**Epdr1 – Mammalian ependymin-related protein 1, Mesocricetus auratus [A0A1U8C312]**

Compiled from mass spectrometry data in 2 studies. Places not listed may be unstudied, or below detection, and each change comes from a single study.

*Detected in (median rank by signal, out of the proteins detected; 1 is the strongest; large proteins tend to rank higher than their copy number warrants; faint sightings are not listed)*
• inferior colliculus — rank 1200 of 5000 (1 study)
• BHK-21 cells — rank 2800 of 7000 (1 study)

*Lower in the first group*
• hamster BHK-21 fibroblast cells; 4 °C cold exposure vs 37 °C: 1.6-fold (n=4)